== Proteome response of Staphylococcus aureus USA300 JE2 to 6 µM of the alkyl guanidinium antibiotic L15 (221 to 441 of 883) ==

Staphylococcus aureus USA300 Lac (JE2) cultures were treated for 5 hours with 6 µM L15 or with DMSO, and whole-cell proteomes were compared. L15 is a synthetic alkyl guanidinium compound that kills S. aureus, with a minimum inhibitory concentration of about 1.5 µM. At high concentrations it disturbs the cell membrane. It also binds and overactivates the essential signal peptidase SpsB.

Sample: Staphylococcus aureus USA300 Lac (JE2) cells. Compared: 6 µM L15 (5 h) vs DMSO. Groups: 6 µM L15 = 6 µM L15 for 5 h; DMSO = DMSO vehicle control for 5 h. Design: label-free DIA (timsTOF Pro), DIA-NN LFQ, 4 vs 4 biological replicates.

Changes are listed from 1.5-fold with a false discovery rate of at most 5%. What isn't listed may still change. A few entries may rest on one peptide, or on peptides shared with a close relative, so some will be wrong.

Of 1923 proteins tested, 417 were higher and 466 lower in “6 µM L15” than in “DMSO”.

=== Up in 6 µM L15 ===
- SAUSA300_0761 (DUF2127 domain-containing protein): 3.1×, 4/4 agree
- SAUSA300_2352 (Putative mRNA interferase YoeB): 3.1×, 4/4 agree
- SAUSA300_1299 (TelA-like protein SAUSA300_1299): 3.1×, 4/4 agree
- flr (FPRL1 inhibitory protein): 3.1×, 4/4 agree
- SAUSA300_2459 (Transcriptional regulator, MarR family): 3×, 4/4 agree
- sdrH (Serine-aspartate repeat family protein, SdrH): 3×, 4/4 agree
- SAUSA300_0643 (Acetyltransferase, GNAT family): 3×, 4/4 agree
- SAUSA300_0231 (ABC transporter, substrate-binding protein): 3×, 4/4 agree
- argF (Ornithine carbamoyltransferase): 3×, 4/4 agree
- SAUSA300_2402 (Antitoxin): 3×, 4/4 agree
- SAUSA300_2387 (NAD dependent epimerase/dehydratase family protein): 2.9×, 4/4 agree
- SAUSA300_1580 (Bacterial luciferase family protein): 2.9×, 4/4 agree
- hemA (Glutamyl-tRNA reductase): 2.9×, 4/4 agree
- SAUSA300_1947 (Phi77 ORF031-like protein): 2.9×, 4/4 agree
- SAUSA300_2482 (Uncharacterized protein): 2.8×, 4/4 agree
- SAUSA300_1018 (SCP-like extracellular protein): 2.8×, 4/4 agree
- SAUSA300_0363 (Cytosolic protein): 2.8×, 4/4 agree
- phoP (Alkaline phosphatase synthesis transcriptional regulatory protein PhoP): 2.8×, 4/4 agree
- prsA (Foldase protein PrsA): 2.8×, 4/4 agree
- SAUSA300_1051 (Phosphoesterase): 2.8×, 4/4 agree
- isdH (Iron-regulated surface determinant protein H): 2.8×, 4/4 agree
- SAUSA300_1050 (dITP/XTP pyrophosphatase): 2.8×, 4/4 agree
- SAUSA300_2554 (Sulfite reductase flavoprotein): 2.8×, 4/4 agree
- sirA (Iron compound ABC transporter, iron compound-binding protein SirA): 2.8×, 4/4 agree
- SAUSA300_0123 (Siderophore biosynthesis protein, IucC family): 2.8×, 4/4 agree
- gltC (LysR family regulatory protein): 2.7×, 4/4 agree
- mnhC1 (Na(+)/H(+) antiporter subunit C1): 2.7×, 4/4 agree
- SAUSA300_0125 (Pyridoxal-dependent decarboxylase): 2.7×, 4/4 agree
- SAUSA300_2136 (Iron compound ABC transporter, iron compound-binding protein): 2.7×, 4/4 agree
- SAUSA300_0964 (Chitinase-related protein): 2.7×, 4/4 agree
- SAUSA300_1795 (UPF0342 protein SAUSA300_1795): 2.7×, 4/4 agree
- dut (dUTP diphosphatase): 2.7×, 4/4 agree
- SAUSA300_1082 (Pyridoxal phosphate homeostasis protein): 2.7×, 4/4 agree
- murI (Glutamate racemase): 2.7×, 4/4 agree
- SAUSA300_0559 (Putative long chain fatty acid-CoA ligase VraA): 2.7×, 4/4 agree
- SAUSA300_2475 (Acyl-CoA thioesterase): 2.7×, 4/4 agree
- SAUSA300_0683 (Lactose phosphotransferase system repressor): 2.7×, 4/4 agree
- cinA (Putative competence-damage inducible protein): 2.7×, 4/4 agree
- SAUSA300_0013 (Putative membrane protein): 2.7×, 4/4 agree
- SAUSA300_0811 (Pathogenicity island protein): 2.7×, 4/4 agree
- trhO (tRNA uridine(34) hydroxylase): 2.6×, 4/4 agree
- fruB (Tagatose-6-phosphate kinase): 2.6×, 4/4 agree
- mnhG1 (Na(+)/H(+) antiporter subunit G1): 2.6×, 4/4 agree
- SAUSA300_2126 (Drug resistance transporter, EmrB/QacA subfamily): 2.6×, 3/3 agree
- recF (DNA replication and repair protein RecF): 2.6×, 4/4 agree
- phoR (Sensor protein kinase WalK): 2.6×, 4/4 agree
- dnaG (DNA primase): 2.6×, 4/4 agree
- SAUSA300_1674 (Serine protease HtrA-like): 2.6×, 4/4 agree
- folE2 (GTP cyclohydrolase FolE2): 2.6×, 4/4 agree
- prmA (Ribosomal protein L11 methyltransferase): 2.6×, 4/4 agree
- SAUSA300_0119 (Ornithine cyclodeaminase): 2.6×, 4/4 agree
- SAUSA300_2560 (Uncharacterized protein): 2.6×, 4/4 agree
- SAUSA300_2215 (Glyoxalase-like domain-containing protein): 2.5×, 4/4 agree
- SAUSA300_0349 (DUF1398 domain-containing protein): 2.5×, 4/4 agree
- SAUSA300_1993 (Kinase, pfkB family): 2.5×, 4/4 agree
- SAUSA300_1884 (CamS sex pheromone cAM373): 2.5×, 4/4 agree
- mutM (Formamidopyrimidine-DNA glycosylase): 2.5×, 4/4 agree
- lysA (Diaminopimelate decarboxylase): 2.5×, 4/4 agree
- coaE (Dephospho-CoA kinase): 2.5×, 4/4 agree
- SAUSA300_2135 (Probable heme-iron transport system permease protein IsdF): 2.5×, 4/4 agree
- SAUSA300_0023 (YycI protein): 2.5×, 4/4 agree
- SAUSA300_2304 (Putative membrane protein): 2.4×, 4/4 agree
- SAUSA300_2140 (D-ornithine--citrate ligase SfnaD): 2.4×, 4/4 agree
- spsB (Signal peptidase I): 2.4×, 4/4 agree
- SAUSA300_2212 (DNA repair/chromosome segregation ATPase): 2.4×, 4/4 agree
- SAUSA300_2474 (Thioredoxin domain-containing protein): 2.4×, 4/4 agree
- SAUSA300_1871 (Uncharacterized protein): 2.4×, 4/4 agree
- secG (Protein-export membrane protein SecG): 2.4×, 4/4 agree
- drp35 (Lactonase drp35): 2.4×, 4/4 agree
- arcC1 (Carbamate kinase 1): 2.4×, 4/4 agree
- SAUSA300_2319 (Ferredoxin--NADP reductase): 2.3×, 4/4 agree
- proS (Proline--tRNA ligase): 2.3×, 4/4 agree
- SAUSA300_0022 (YycH protein): 2.3×, 4/4 agree
- SAUSA300_1987 (Hydrolase, carbon-nitrogen family): 2.3×, 4/4 agree
- tpx (Thiol peroxidase): 2.3×, 4/4 agree
- ugtP (Processive diacylglycerol beta-glucosyltransferase): 2.3×, 4/4 agree
- queC (7-cyano-7-deazaguanine synthase): 2.3×, 4/4 agree
- SAUSA300_0197 (Sce7726 family protein): 2.3×, 4/4 agree
- hisA (1-(5-phosphoribosyl)-5-[(5-phosphoribosylamino)methylideneamino] imidazole-4-carboxamide isomerase): 2.3×, 4/4 agree
- SAUSA300_2462 (Putative NAD(P)H nitroreductase SAUSA300_2462): 2.3×, 4/4 agree
- ribF (Riboflavin biosynthesis protein): 2.3×, 4/4 agree
- SAUSA300_0687 (Putative hemolysin): 2.3×, 4/4 agree
- SAUSA300_1155 (Zinc metalloprotease): 2.3×, 4/4 agree
- SAUSA300_0129 (Diacetyl reductase [(S)-acetoin forming]): 2.3×, 4/4 agree
- SAUSA300_0362 (Mechanosensitive ion channel family protein): 2.3×, 4/4 agree
- SAUSA300_2445 (Transcriptional regulator, MerR family): 2.2×, 4/4 agree
- SAUSA300_1909 (Thioredoxin family protein): 2.2×, 4/4 agree
- pth (Peptidyl-tRNA hydrolase): 2.2×, 4/4 agree
- SAUSA300_1042 (DNA polymerase beta): 2.2×, 4/4 agree
- dinB (DNA polymerase IV): 2.2×, 4/4 agree
- copZ (Copper chaperone CopZ): 2.2×, 4/4 agree
- ssaA (Secretory antigen SsaA): 2.2×, 4/4 agree
- SAUSA300_2456 (Putative membrane protein): 2.2×, 4/4 agree
- SAUSA300_1478 (Putative lipoprotein): 2.1×, 4/4 agree
- copA (Copper-exporting P-type ATPase): 2.1×, 4/4 agree
- SAUSA300_1707 (Methyltransferase domain-containing protein): 2.1×, 4/4 agree
- SAUSA300_0859 (NADH-dependent flavin oxidoreductase): 2.1×, 4/4 agree
- chdC (Coproheme decarboxylase): 2.1×, 4/4 agree
- SAUSA300_1226 (Homoserine dehydrogenase): 2.1×, 4/4 agree
- polA (DNA polymerase I): 2.1×, 4/4 agree
- dat (D-alanine aminotransferase): 2.1×, 4/4 agree
- sek (Staphylococcal enterotoxin K): 2.1×, 4/4 agree
- thrC (Threonine synthase): 2.1×, 4/4 agree
- glpD (Aerobic glycerol-3-phosphate dehydrogenase): 2.1×, 4/4 agree
- thrB (Homoserine kinase): 2.1×, 4/4 agree
- SAUSA300_1524 (CBS domain pair protein): 2.1×, 4/4 agree
- SAUSA300_1324 (Probable queuosine precursor transporter): 2.1×, 4/4 agree
- SAUSA300_2457 (Phospholipase/carboxylesterase family protein): 2.1×, 4/4 agree
- SAUSA300_2400 (Glutamyl-aminopeptidase): 2.1×, 4/4 agree
- dabA (Probable inorganic carbon transporter subunit DabA): 2.1×, 4/4 agree

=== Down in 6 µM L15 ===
- SAUSA300_0709 (Putative 5'(3')-deoxyribonucleotidase): 3.1×, 4/4 agree
- rnhB (Ribonuclease HII): 3.1×, 3/3 agree
- oppF (Oligopeptide ABC transporter, ATP-binding protein): 3.1×, 4/4 agree
- speG (Spermidine N(1)-acetyltransferase): 3.1×, 4/4 agree
- crtQ (4,4'-diaponeurosporenoate glycosyltransferase): 3.1×, 4/4 agree
- pckA (Phosphoenolpyruvate carboxykinase (ATP)): 3.1×, 4/4 agree
- SAUSA300_1350 (NTP pyrophosphohydrolase MazG-like domain-containing protein): 3.1×, 4/4 agree
- tagA (N-acetylglucosaminyldiphosphoundecaprenol N-acetyl-beta-D-mannosaminyltransferase): 3.1×, 4/4 agree
- SAUSA300_1684 (Maebl): 3×, 4/4 agree
- SAUSA300_2383 (Amino acid permease): 3×, 4/4 agree
- SAUSA300_1685 (UPF0478 protein SAUSA300_1685): 3×, 4/4 agree
- oppD (Oligopeptide ABC transporter, ATP-binding protein): 3×, 4/4 agree
- SAUSA300_2590 (Flavin reductase like domain-containing protein): 3×, 4/4 agree
- SAUSA300_2626 (DinB-like domain-containing protein): 3×, 4/4 agree
- glpT (Glycerol-3-phosphate transporter): 3×, 4/4 agree
- SAUSA300_0385 (General stress protein 17M-like domain-containing protein): 3×, 4/4 agree
- purH (Bifunctional purine biosynthesis protein PurH): 3×, 4/4 agree
- pfoR (Perfringolysin O regulator protein): 3×, 4/4 agree
- SAUSA300_1536 (Threonylcarbamoyladenosine tRNA methylthiotransferase MtaB): 3×, 4/4 agree
- SAUSA300_0215 (Isoprenylcysteine carboxyl methyltransferase family protein): 3×, 4/4 agree
- SAUSA300_0977 (Cobalt transport family protein): 3×, 4/4 agree
- hutH (Histidine ammonia-lyase): 3×, 4/4 agree
- hutI (Imidazolonepropionase): 3×, 4/4 agree
- SAUSA300_0070 (Putative lysophospholipase): 2.9×, 4/4 agree
- SAUSA300_1976 (Probable succinyl-diaminopimelate desuccinylase): 2.9×, 4/4 agree
- SAUSA300_2447 (DUF2188 domain-containing protein): 2.9×, 4/4 agree
- rplX (Large ribosomal subunit protein uL24): 2.9×, 4/4 agree
- ndk (Nucleoside diphosphate kinase): 2.9×, 4/4 agree
- SAUSA300_0247 (Putative teichoic acid biosynthesis protein B): 2.9×, 4/4 agree
- SAUSA300_1899 (Isochorismatase-like domain-containing protein): 2.9×, 4/4 agree
- SAUSA300_2543 (Signal transduction protein TRAP): 2.9×, 4/4 agree
- oppB (Oligopeptide ABC transporter, permease protein): 2.9×, 4/4 agree
- SAUSA300_1040 (Cell division protein ZapA): 2.9×, 4/4 agree
- rpmJ (Large ribosomal subunit protein bL36): 2.8×, 3/3 agree
- SAUSA300_0307 (5'-nucleotidase, lipoprotein e(P4) family): 2.8×, 4/4 agree
- SAUSA300_1599 (UPF0735 ACT domain-containing protein SAUSA300_1599): 2.8×, 4/4 agree
- sdaAA (L-serine dehydratase): 2.8×, 4/4 agree
- SAUSA300_1303 (YozC): 2.8×, 4/4 agree
- nreC (Oxygen regulatory protein NreC): 2.8×, 4/4 agree
- crtM (4,4'-diapophytoene synthase): 2.8×, 4/4 agree
- SAUSA300_2296 (Esterase-like protein): 2.8×, 4/4 agree
- SAUSA300_0171 (Cation efflux family protein): 2.8×, 4/4 agree
- moaC (Cyclic pyranopterin monophosphate synthase): 2.7×, 4/4 agree
- narH (Respiratory nitrate reductase, beta subunit): 2.7×, 4/4 agree
- SAUSA300_2380 (AraC effector-binding domain-containing protein): 2.7×, 4/4 agree
- rpsU (Small ribosomal subunit protein bS21): 2.7×, 4/4 agree
- SAUSA300_2097 (NAD(P)-bd_dom domain-containing protein): 2.7×, 4/4 agree
- purL (Phosphoribosylformylglycinamidine synthase subunit PurL): 2.7×, 4/4 agree
- SAUSA300_1569 (Peptidase, U32 family): 2.7×, 4/4 agree
- SAUSA300_1052 (Fibrinogen-binding protein): 2.7×, 4/4 agree
- perR (Peroxide-responsive repressor PerR): 2.7×, 4/4 agree
- putA (Proline dehydrogenase): 2.7×, 4/4 agree
- SAUSA300_2522 (DUF4176 domain-containing protein): 2.6×, 4/4 agree
- oppC (Oligopeptide ABC transporter, permease protein): 2.6×, 4/4 agree
- SAUSA300_0314 (Sodium:solute symporter family protein): 2.6×, 4/4 agree
- ald2 (Alanine dehydrogenase 2): 2.6×, 4/4 agree
- gtfB (UDP-N-acetylglucosamine--peptide N-acetylglucosaminyltransferase stabilizing protein GtfB): 2.6×, 4/4 agree
- nanA (N-acetylneuraminate lyase): 2.6×, 4/4 agree
- mqo (Probable malate:quinone oxidoreductase): 2.6×, 4/4 agree
- SAUSA300_1565 (Putative urea amidolyase): 2.6×, 4/4 agree
- nanE (Putative N-acetylmannosamine-6-phosphate 2-epimerase): 2.6×, 4/4 agree
- SAUSA300_1687 (FtsK/SpoIIIE family protein): 2.6×, 4/4 agree
- SAUSA300_0720 (Putative iron compound ABC transporter, ATP-binding protein): 2.6×, 4/4 agree
- SAUSA300_0271 (ABC transporter, ATP-binding protein): 2.6×, 4/4 agree
- rsbU (Sigma-B regulation protein): 2.6×, 4/4 agree
- SAUSA300_2453 (ABC transporter, ATP-binding protein): 2.6×, 4/4 agree
- SAUSA300_0824 (CNNM transmembrane domain-containing protein): 2.6×, 4/4 agree
- nrdI (Protein NrdI): 2.5×, 4/4 agree
- SAUSA300_0474 (Putative endoribonuclease L-PSP): 2.5×, 4/4 agree
- moaA (GTP 3',8-cyclase): 2.5×, 4/4 agree
- SAUSA300_2408 (Oligopeptide ABC transporter, ATP-binding protein): 2.5×, 4/4 agree
- pflB (Formate acetyltransferase): 2.5×, 4/4 agree
- SAUSA300_2343 (Nitrate reductase (quinone)): 2.5×, 4/4 agree
- SAUSA300_1566 (Carboxyltransferase domain-containing protein): 2.5×, 4/4 agree
- SAUSA300_0274 (Uncharacterized protein): 2.5×, 4/4 agree
- SAUSA300_0211 (Maltose ABC transporter, permease protein): 2.5×, 4/4 agree
- SAUSA300_1744 (Uncharacterized protein): 2.5×, 4/4 agree
- SAUSA300_0175 (Putative lipoprotein): 2.5×, 2/2 agree
- arcC3 (Carbamate kinase 3): 2.5×, 4/4 agree
- SAUSA300_0298 (TIGR01741 family protein): 2.5×, 4/4 agree
- SAUSA300_2137 (Alanine racemase N-terminal domain-containing protein): 2.5×, 4/4 agree
- argH (Argininosuccinate lyase): 2.5×, 2/2 agree
- lctP (L-lactate permease): 2.5×, 4/4 agree
- SAUSA300_0173 (DUF4242 domain-containing protein): 2.5×, 4/4 agree
- gtfA (UDP-N-acetylglucosamine--peptide N-acetylglucosaminyltransferase GtfA subunit): 2.4×, 4/4 agree
- lytR (Transcriptional regulatory protein LytR): 2.4×, 4/4 agree
- SAUSA300_0557 (HAD-superfamily hydrolase, subfamily IA, variant 1): 2.4×, 4/4 agree
- sufT (Fe-S protein maturation auxiliary factor SufT): 2.4×, 4/4 agree
- rpoF (RNA polymerase sigma factor): 2.4×, 4/4 agree
- gltT (Proton/sodium-glutamate symport protein): 2.4×, 4/4 agree
- SAUSA300_2496 (D-lactate dehydrogenase): 2.4×, 4/4 agree
- SAUSA300_0834 (D-isomer specific 2-hydroxyacid dehydrogenase): 2.4×, 4/4 agree
- SAUSA300_0558 (Putative proline/betaine transporter): 2.4×, 4/4 agree
- SAUSA300_1570 (Peptidase, U32 family): 2.4×, 4/4 agree
- SAUSA300_2592 (DoxX family protein): 2.4×, 4/4 agree
- nnrD (ADP-dependent (S)-NAD(P)H-hydrate dehydratase): 2.3×, 4/4 agree
- SAUSA300_0666 (Cytokinin riboside 5'-monophosphate phosphoribohydrolase): 2.3×, 4/4 agree
- SAUSA300_0714 (Integral membrane protein): 2.3×, 3/3 agree
- SAUSA300_0462 (Uncharacterized protein): 2.3×, 4/4 agree
- SAUSA300_0414 (Uncharacterized lipoprotein SAUSA300_0414): 2.3×, 4/4 agree
- SAUSA300_2313 (L-lactate permease): 2.3×, 4/4 agree
- SAUSA300_1215 (Uncharacterized protein): 2.3×, 4/4 agree
- araB (Ribulokinase): 2.3×, 4/4 agree
- sbi (Immunoglobulin-binding protein Sbi): 2.3×, 4/4 agree
- modC (Molybdenum ABC transporter, ATP-binding protein ModC): 2.3×, 4/4 agree
- fmhA (Aminoacyltransferase FemA): 2.3×, 4/4 agree
- rplC (Large ribosomal subunit protein uL3): 2.3×, 4/4 agree
- SAUSA300_1172 (Peptidase, M16 family): 2.3×, 4/4 agree
- SAUSA300_2001 (DNA mismatch repair protein-like protein): 2.3×, 4/4 agree
- hutG (Formimidoylglutamase): 2.3×, 4/4 agree
- SAUSA300_1809 (Putative membrane protein): 2.3×, 4/4 agree